# Aspscr1 ASPSCR1 tether for SLC2A4, UBX domain containing, Rattus norvegicus

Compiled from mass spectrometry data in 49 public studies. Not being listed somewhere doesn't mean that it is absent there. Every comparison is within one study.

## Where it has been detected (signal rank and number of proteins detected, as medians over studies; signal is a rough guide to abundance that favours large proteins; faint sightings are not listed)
- spermatids; rank 900 of 4200 (1 study)
- spermatocytes; rank 1000 of 4300 (1 study)
- testis; rank 1600 of 5600 (1 study)
- PC12 cells; rank 1400 of 3700 (2 studies, 870 to 2000)
- thymus; rank 1400 of 3800 (1 study)
- medial prefrontal cortex; rank 1700 of 4500 (1 study)
- NR8383 cells; rank 2000 of 6000 (1 study)
- cultured neuronal cells; rank 2300 of 6300 (1 study)
- cerebellar white matter; rank 2000 of 4900 (1 study)
- Sertoli cells; rank 1900 of 4400 (1 study)
- glomerulus; rank 2300 of 6200 (1 study)
- liver; rank 2100 of 4100 (5 studies, 1900 to 3000)
- INS-1E cells; rank 2700 of 6300 (2 studies, 1200 to 4100)
- neurointermediate lobe of pituitary; rank 2900 of 7400 (2 studies, 2400 to 3500)
- cardiac fibroblasts; rank 1800 of 2800 (1 study)
- frontal cortex; rank 2600 of 5800 (2 studies, 2400 to 2800)
- heart; rank 2900 of 6400 (3 studies, 2500 to 3700)
- brain; rank 2800 of 6100 (2 studies, 2400 to 3300)
- kidney; rank 3100 of 7300 (3 studies, 2700 to 3600)
- lung; rank 3200 of 7600 (2 studies, 3100 to 3400)
- right ventricle; rank 2700 of 5300 (1 study)
- cerebellum molecular layer; rank 2800 of 5100 (1 study)
- right atrium; rank 3000 of 5700 (1 study)
- hippocampus; rank 2900 of 5200 (6 studies, 2500 to 3500)
- left ventricle; rank 3000 of 5400 (1 study)
- heart left ventricle; rank 2400 of 3400 (1 study)
- left atrium; rank 3000 of 5600 (1 study)
- nucleus accumbens; rank 3200 of 5900 (2 studies, 2200 to 4200)
- cardiomyocytes; rank 2800 of 4700 (2 studies, 2600 to 3100)
- INS-1 cells; rank 3000 of 5000 (1 study)
- cerebral cortex; rank 2700 of 3900 (1 study)
- cortical neurons; rank 3200 of 4700 (1 study)
- submandibular gland; rank 3200 of 4700 (1 study)
- spinal cord; rank 3900 of 6700 (2 studies, 3300 to 4400)
- trigeminal ganglion; rank 3400 of 4800 (1 study)
- heart primordium; rank 4200 of 7200 (1 study)
- kidney tubules; rank 3900 of 5900 (1 study)
- primitive heart tube; rank 4400 of 7100 (1 study)
- bone marrow mesenchymal stromal cells; rank 4500 of 7300 (1 study)

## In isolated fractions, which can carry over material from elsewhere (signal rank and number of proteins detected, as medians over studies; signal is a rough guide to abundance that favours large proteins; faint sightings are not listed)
- INS-1E cells, cytoplasm; rank 2000 of 6800 (1 study)

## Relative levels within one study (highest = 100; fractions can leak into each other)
- testis 100, kidney 45, skeletal muscle 33, lung 33
- fractions of INS-1E cells: cytoplasm 100, whole 36, nucleus 10, membranes 6

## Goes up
- 3 days of differentiation vs undifferentiated myoblasts [membrane-enriched fraction of rat L6 myoblast cell line differentiated into myotubes]: 1.3x (n=3)
- 7-day myotubes vs undifferentiated myoblasts [membrane-enriched fraction of rat L6 myoblast cell line differentiated into myotubes]: 1.7x (n=3)
- Torin1 vs untreated, Tex264 knockout [rat RCS chondrosarcoma cells]: 1.7x (n=4)

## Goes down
- morphine (10 mg/kg daily, 10 days) vs saline control [liver microsomal fraction of adult male Wistar rats]: 2.2x (n=3)

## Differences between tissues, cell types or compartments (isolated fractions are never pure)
- cytoplasm vs total lysate [Rattus norvegicus INS-1E cells]: 2.1x higher (n=3)
- membrane fraction vs total lysate [Rattus norvegicus INS-1E cells]: 7.7x lower (n=3)
- nucleus vs total lysate [Rattus norvegicus INS-1E cells]: 3.7x lower (n=3)
- testis vs kidney [Rattus norvegicus]: 2.3x higher (n=4)